**ATP5L ATP synthase subunit g, mitochondrial, Homo sapiens**

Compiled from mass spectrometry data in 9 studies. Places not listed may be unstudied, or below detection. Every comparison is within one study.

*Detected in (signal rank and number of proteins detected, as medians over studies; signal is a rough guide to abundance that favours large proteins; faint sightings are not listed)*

  ReN-derived astrocytes | #260 of 2300 (1 study)
  brain microvascular endothelial cells | #400 of 4400 (2 studies, 320 to 480)
  retina | #390 of 2100 (1 study)
  SCC61 cells | #1200 of 3300 (1 study)
  SQ20B cells | #1600 of 3200 (1 study)
  JSQ-3 cells | #1900 of 3300 (1 study)
  bone marrow mesenchymal stem cells | #3600 of 7100 (1 study)
  osteosarcoma cells | #3900 of 7100 (1 study)
  osteoblasts | #4000 of 7100 (1 study)
  giant cell tumor of bone cells | #4100 of 7000 (1 study)

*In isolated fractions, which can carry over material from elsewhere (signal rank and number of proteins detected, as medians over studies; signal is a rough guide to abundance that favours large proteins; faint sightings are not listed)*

  brain microvascular endothelial cells, extracellular vesicles | #420 of 2900 (1 study)

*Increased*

  day 11 of differentiation vs day 0 iPSCs, in human Ff-I01 iPSCs differentiated into hepatocyte-like cells in 2D culture: 1.4x (n=3)
  day 13 of differentiation vs day 0 iPSCs, in human Ff-I01 iPSCs differentiated into hepatocyte-like cells in 2D culture: 2x (n=3)
  day 17 of differentiation vs day 0 iPSCs, in human Ff-I01 iPSCs differentiated into hepatocyte-like cells in 2D culture: 3.1x (n=2)
  day 21 of differentiation vs day 0 iPSCs, in human Ff-I01 iPSCs differentiated into hepatocyte-like cells in 2D culture: 2.2x (n=3)
  day 59 duct-like organoids vs day 13 pancreatic progenitors, in pancreatic cells differentiated in vitro from human embryonic stem cell line HUES8: 1.8x (n=3)

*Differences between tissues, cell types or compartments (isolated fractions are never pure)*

  small extracellular vesicles vs cell lysate, in human SW480 colorectal cancer cells: quantified only in SW480 lysate (n=3)
  small membrane-bound remnants vs cell lysate, in human SW480 colorectal cancer cells: quantified only in SW480 lysate (n=3)
  small membrane-bound remnants vs cell lysate, in human SW620 colorectal cancer cells: quantified only in SW620 lysate (n=3)